HSPD1, 60 kDa heat shock protein, mitochondrial in Sus scrofa [A0A287ATN8]

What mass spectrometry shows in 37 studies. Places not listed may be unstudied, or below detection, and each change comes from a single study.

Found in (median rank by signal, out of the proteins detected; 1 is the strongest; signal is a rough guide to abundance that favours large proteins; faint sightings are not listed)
- anterior pituitary cells  #6 of 6400 (1 study)
- IPEC-J2 cells (Sus scrofa with Salmonella enterica)  #7 of 2100 (1 study)
- IPEC-J2 cells  #9 of 2000 (1 study)
- kidney  #12 of 3300 (1 study)
- left atrium  #16 of 5200 (1 study)
- bladder urothelium  #5 of 490 (1 study)
- right ventricle  #19 of 5000 (1 study)
- left ventricle  #24 of 5000 (1 study)
- right atrium  #27 of 5200 (1 study)
- granulosa cells  #32 of 3700 (2 studies, 23 to 42)
- pancreatic ductal organoids  #61 of 8300 (1 study)
- peripheral blood mononuclear cells  #38 of 2800 (1 study)
- cerebral cortex  #53 of 4600 (1 study)
- liver  #48 of 3700 (2 studies, 35 to 62)
- endometrium  #64 of 5100 (1 study)
- caudate nucleus  #68 of 5100 (1 study)
- ileum  #70 of 3300 (1 study)
- jejunum  #73 of 3500 (1 study)
- cecum  #80 of 3500 (1 study)
- duodenum  #85 of 3500 (1 study)
- glomerulus  #57 of 1400 (1 study)
- heart left ventricle  #81 of 2400 (2 studies, 70 to 92)
- distal colon  #100 of 3200 (1 study)
- longissimus dorsi muscle  #140 of 5100 (1 study)
- sperm  #82 of 1700 (1 study)
- pancreas  #170 of 6500 (2 studies, 120 to 220)
- airway leukocytes  #120 of 2400 (1 study)
- sperm  #100 of 1800 (1 study)
- stomach pylorus  #130 of 3000 (1 study)
- proximal colon  #150 of 3500 (1 study)
- stomach fundus  #130 of 2400 (1 study)
- breast  #120 of 2200 (1 study)
- heart  #130 of 2400 (1 study)
- lung lower lobe  #160 of 3200 (1 study)
- lung upper lobe  #160 of 2900 (1 study)
- lung  #200 of 4200 (2 studies, 130 to 270)
- lung  #210 of 2800 (2 studies, 140 to 290)
- skeletal muscle  #190 of 1900 (2 studies, 160 to 220)
- fermented sausage (Sus scrofa with Lactococcus lactis)  #200 of 1900 (1 study)
- heart  #270 of 1400 (1 study)
- skeletal muscle  #340 of 780 (1 study)
- vocal fold  #660 of 1600 (1 study)

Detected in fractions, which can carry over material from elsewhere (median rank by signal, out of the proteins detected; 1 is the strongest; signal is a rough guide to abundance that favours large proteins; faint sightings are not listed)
- liver, microsomes  #7 of 1600 (1 study)
- kidney, cytosol  #39 of 1600 (1 study)
- liver, cytosol  #45 of 1300 (1 study)
- liver, microsomes  #140 of 1800 (1 study)
- breast, decellularized extracellular matrix  #280 of 1300 (1 study)
- blood plasma, depleted of abundant proteins  #280 of 1100 (1 study)

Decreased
- blood plasma of female Yorkshire pigs depleted of abundant proteins, 36 h into the experiment; abdominal sepsis with early APRV vs sham laparotomy: 3.2× (n=4)
- longissimus dorsi muscle of small-body Lijiang pigs; 6 months vs 0 months old, small-body Lijiang pigs: 1.9× (n=3)
- skeletal muscle (tibialis cranialis) of 3.5-month-old pigs; Duchenne muscular dystrophy model (DMD exon 52 deletion) vs wild type: 1.5× (n=3)